SLC9A3R1 (Na(+)/H(+) exchange regulatory cofactor NHE-RF) in Sus scrofa

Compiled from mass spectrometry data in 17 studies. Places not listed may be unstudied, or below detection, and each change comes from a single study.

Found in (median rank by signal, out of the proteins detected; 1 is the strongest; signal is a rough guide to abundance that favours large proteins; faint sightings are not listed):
* jejunum [no. 120 of 3500 (1 study)]
* glomerulus [no. 80 of 1400 (1 study)]
* kidney [no. 180 of 3300 (1 study)]
* peripheral blood mononuclear cells [no. 270 of 2800 (1 study)]
* ileum [no. 330 of 3300 (1 study)]
* liver [no. 430 of 5600 (1 study)]
* endometrium [no. 540 of 5100 (1 study)]
* lung [no. 570 of 4600 (1 study)]
* duodenum [no. 510 of 3500 (1 study)]
* distal colon [no. 540 of 3200 (1 study)]
* skeletal muscle [no. 380 of 780 (1 study)]
* stomach pylorus [no. 890 of 3000 (1 study)]
* cecum [no. 1100 of 3500 (1 study)]
* lung upper lobe [no. 1000 of 2900 (1 study)]
* lung lower lobe [no. 1100 of 3200 (1 study)]
* proximal colon [no. 1300 of 3500 (1 study)]
* sperm [no. 1000 of 1800 (1 study)]
* right atrium [no. 2600 of 5200 (1 study)]
* left ventricle [no. 2900 of 5000 (1 study)]
* left atrium [no. 3100 of 5200 (1 study)]
* right ventricle [no. 3100 of 5000 (1 study)]
* longissimus dorsi muscle [no. 3200 of 5100 (1 study)]
* granulosa cells [no. 3000 of 4300 (1 study)]

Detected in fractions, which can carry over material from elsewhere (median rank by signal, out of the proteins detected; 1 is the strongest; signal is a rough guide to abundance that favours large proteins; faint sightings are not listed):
* kidney, cytosol [no. 10 of 1600 (1 study)]
* seminal plasma, extracellular vesicles [no. 24 of 1400 (2 studies, 20 to 27)]
* milk, extracellular vesicles [no. 36 of 280 (1 study)]
* liver, cytosol [no. 320 of 1300 (1 study)]
* liver, microsomes [no. 510 of 1800 (1 study)]

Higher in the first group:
* longissimus dorsi muscle of large-body Lijiang pigs; 6 months vs 0 months old, large-body Lijiang pigs: 1.6× (n=3)

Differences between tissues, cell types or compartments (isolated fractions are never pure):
* gastrointestinal mucus of adult pig; jejunum vs proximal colon: 1.9× higher (n=3)